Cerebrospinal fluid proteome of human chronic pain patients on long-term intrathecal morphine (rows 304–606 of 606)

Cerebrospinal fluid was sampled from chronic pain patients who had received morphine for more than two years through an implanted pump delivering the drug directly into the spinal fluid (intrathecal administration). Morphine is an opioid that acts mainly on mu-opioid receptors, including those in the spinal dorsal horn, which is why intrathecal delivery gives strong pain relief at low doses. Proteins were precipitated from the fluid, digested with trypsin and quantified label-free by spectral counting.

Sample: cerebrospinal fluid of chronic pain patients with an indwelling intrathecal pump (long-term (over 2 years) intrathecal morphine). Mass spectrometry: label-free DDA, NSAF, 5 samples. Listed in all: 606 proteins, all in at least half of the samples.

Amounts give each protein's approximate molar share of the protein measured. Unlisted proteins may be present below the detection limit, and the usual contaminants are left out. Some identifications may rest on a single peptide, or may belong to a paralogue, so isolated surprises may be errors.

C1RL: 280 ppm; NPDC1: 280 ppm; MDH1: 280 ppm; SOD2: 280 ppm; C5: 280 ppm; CRP: 270 ppm; MYDGF: 270 ppm; IL6ST: 270 ppm; LMAN2: 260 ppm; C16orf89: 260 ppm; DCN: 260 ppm; GSTO1: 260 ppm; EPHA4: 250 ppm; CSF1R: 250 ppm; BPNT2: 250 ppm; CD44: 250 ppm; APOM: 250 ppm; IDS: 250 ppm; YWHAZ: 250 ppm; SEZ6: 250 ppm; ADAT2: 240 ppm; CADM1: 240 ppm; CNTNAP4: 240 ppm.
CA2: 240 ppm; CBLN4: 230 ppm; C8G: 230 ppm; CTSH: 230 ppm; GAPDH: 230 ppm; CTSB: 230 ppm; EFNA1: 230 ppm; TIMP1: 230 ppm; MEGF8: 220 ppm; OSCAR: 220 ppm; RELN: 220 ppm; TWSG1: 210 ppm; AK4: 210 ppm; SEZ6L: 210 ppm; BASP1: 210 ppm; FSTL1: 200 ppm; GLDN: 200 ppm; PROCR: 200 ppm; SLITRK1: 200 ppm; FUCA1: 200 ppm; FUCA2: 200 ppm; RTN4R: 190 ppm; LYVE1: 190 ppm.
C1QTNF3: 190 ppm; QDPR: 190 ppm; DNAAF19: 190 ppm; C1QTNF5: 190 ppm; MOG: 190 ppm; PGAM4: 190 ppm; PRNP: 180 ppm; IGFBP4: 180 ppm; ENO2: 180 ppm; NRXN2: 180 ppm; VASN: 180 ppm; PIK3IP1: 180 ppm; CPB2: 180 ppm; SULF2: 180 ppm; CD99L2: 180 ppm; ITM2B: 180 ppm; SIAE: 170 ppm; PRKCSH: 170 ppm; FCGBP: 170 ppm; CFHR2: 170 ppm; OAF: 170 ppm; PKM: 170 ppm; ICAM2: 170 ppm.
COL1A1: 170 ppm; PTPRG: 170 ppm; MAN1A1: 170 ppm; C1QTNF1: 170 ppm; VSTM2B: 160 ppm; HEXB: 160 ppm; TPP1: 160 ppm; SELENOP: 160 ppm; IGFBP3: 160 ppm; CTBS: 160 ppm; ART3: 160 ppm; FCN3: 160 ppm; NXPH4: 150 ppm; CA4: 150 ppm; ATRN: 150 ppm; LAMP2: 150 ppm; PTPRZ1: 150 ppm; OR13C2: 150 ppm; PTPRD: 150 ppm; FRZB: 140 ppm; CGREF1: 140 ppm; KLKB1: 140 ppm; CARD8: 140 ppm.
CTSS: 140 ppm; LDHA: 140 ppm; CADM2: 140 ppm; EFNB2: 140 ppm; IGLON5: 140 ppm; PRKAG1: 140 ppm; IGHA2: 140 ppm; MAN2A2: 140 ppm; TMEM132A: 130 ppm; PON3: 130 ppm; HAPLN1: 130 ppm; FGFR1: 130 ppm; PTPA: 130 ppm; C6: 130 ppm; ATP6AP2: 130 ppm; SDF4: 130 ppm; HTR1E: 130 ppm; CCN3: 130 ppm; LBP: 130 ppm; MINPP1: 130 ppm; PRCP: 120 ppm; SHISA6: 120 ppm; FETUB: 120 ppm.
PRELP: 120 ppm; ACTG2: 120 ppm; FMOD: 120 ppm; VWA5B2: 120 ppm; IGHD: 120 ppm; ESAM: 120 ppm; PLD4: 120 ppm; BSG: 120 ppm; ASAH1: 120 ppm; SIRPB1: 120 ppm; PSAP: 120 ppm; GOLM1: 120 ppm; OLFML3: 120 ppm; SHBG: 110 ppm; QTRT2: 110 ppm; MAP2K7: 110 ppm; DIPK1C: 110 ppm; SPTLC3: 110 ppm; ZBTB42: 110 ppm; SPOCK2: 110 ppm; LRR1: 110 ppm; CSF1: 110 ppm; COCH: 110 ppm.
TCN2: 110 ppm; RTN4RL2: 110 ppm; MANSC1: 110 ppm; NPTX2: 110 ppm; ENO1: 110 ppm; TMEM130: 110 ppm; FAM181B: 110 ppm; TGOLN2: 110 ppm; SPOCK1: 110 ppm; WFIKKN2: 110 ppm; ENPP6: 110 ppm; GDI1: 110 ppm; FGL2: 100 ppm; COL18A1: 100 ppm; RGMA: 100 ppm; FBLN5: 100 ppm; AXL: 100 ppm; SMPDL3B: 100 ppm; ZNF571: 100 ppm; CPN1: 100 ppm; ZNF239: 100 ppm; BCHE: 100 ppm; F9: 100 ppm.
PROC: 100 ppm; GDA: 100 ppm; IGSF21: 100 ppm; HS6ST3: 100 ppm; GFRA2: 99 ppm; TFEB: 99 ppm; CHIT1: 98 ppm; DPP7: 96 ppm; PEPD: 95 ppm; PTPRF: 95 ppm; EFCAB14: 95 ppm; PLD3: 94 ppm; HSPA5: 93 ppm; ADGRL1: 93 ppm; DNTT: 92 ppm; SLC2A2: 90 ppm; SOWAHC: 90 ppm; AGXT2: 89 ppm; ZIM2: 89 ppm; HEXA: 89 ppm; TYRO3: 88 ppm; NTNG1: 87 ppm; CPN2: 86 ppm.
PTPRS: 86 ppm; GPC1: 84 ppm; CAMK2G: 84 ppm; PROX1: 84 ppm; RPS6KA3: 83 ppm; GALNT2: 82 ppm; CSPG5: 81 ppm; ADAMTS1: 81 ppm; EIF2D: 81 ppm; MMRN2: 80 ppm; ZNF66: 80 ppm; PPP1R21: 79 ppm; C4BPA: 79 ppm; COL1A2: 78 ppm; IGFALS: 78 ppm; ZNF823: 77 ppm; HSPG2: 77 ppm; ACHE: 77 ppm; HAUS3: 76 ppm; PODXL2: 76 ppm; AIFM3: 76 ppm; TMEM200C: 76 ppm; TOMM70: 75 ppm.
ZNF555: 75 ppm; SUSD5: 75 ppm; SLC3A2: 75 ppm; TGFBR3: 73 ppm; SCFD1: 73 ppm; SLC4A1: 68 ppm; C10orf90: 67 ppm; ECM2: 67 ppm; CDH4: 67 ppm; ADAM22: 67 ppm; NID2: 67 ppm; DCLRE1C: 66 ppm; PREPL: 65 ppm; HNRNPM: 64 ppm; VCAM1: 64 ppm; ISLR2: 63 ppm; COMP: 62 ppm; HYOU1: 62 ppm; ASPH: 61 ppm; SEMA3G: 60 ppm; DDX21: 60 ppm; CDH6: 60 ppm; CDH5: 59 ppm.
SPON1: 58 ppm; SLITRK4: 56 ppm; FSTL4: 56 ppm; NLGN1: 54 ppm; CCDC178: 54 ppm; PRG4: 54 ppm; MANBA: 53 ppm; EPAS1: 53 ppm; CELSR2: 52 ppm; SEZ6L2: 52 ppm; GTF3C2: 50 ppm; CCDC146: 49 ppm; PLD2: 49 ppm; NID1: 49 ppm; THBS4: 49 ppm; L1CAM: 49 ppm; TRPC5: 48 ppm; PTPRN: 48 ppm; SEC23IP: 47 ppm; PRRT3: 47 ppm; APOB: 47 ppm; PCDHAC2: 47 ppm; B4GALNT3: 46 ppm.
CNTN6: 46 ppm; PTPRN2: 45 ppm; CNTN4: 45 ppm; AGRN: 45 ppm; PCDH1: 44 ppm; SLC12A1: 43 ppm; SPATA31G1: 43 ppm; RBL2: 41 ppm; F5: 41 ppm; CACNA2D2: 41 ppm; CCDC40: 40 ppm; THBS1: 40 ppm; ARID5B: 40 ppm; COL6A3: 38 ppm; POLRMT: 37 ppm; PCDH9: 37 ppm; CACHD1: 37 ppm; ZNF532: 36 ppm; SCAF1: 36 ppm; TNR: 35 ppm; CNTNAP2: 34 ppm; ADAMTS13: 33 ppm; ADGRL3: 32 ppm.
MRC1: 32 ppm; FHOD3: 32 ppm; BCL9: 32 ppm; FAT2: 32 ppm; TNS3: 32 ppm; PZP: 32 ppm; COL3A1: 31 ppm; ADGRB3: 31 ppm; ABCC2: 30 ppm; UGGT2: 30 ppm; ADGRB2: 30 ppm; LAMC1: 29 ppm; TNXB: 29 ppm; ROBO1: 28 ppm; LTBP4: 28 ppm; SORL1: 28 ppm; PATJ: 26 ppm; PLXNB2: 26 ppm; PLXNB1: 22 ppm; ARHGAP32: 22 ppm; URB1: 21 ppm; VCAN: 14 ppm; PCLO: 12 ppm.
NEB: 11 ppm; LRP1: 10 ppm; DST: 6.2 ppm; TTN: 1.3 ppm.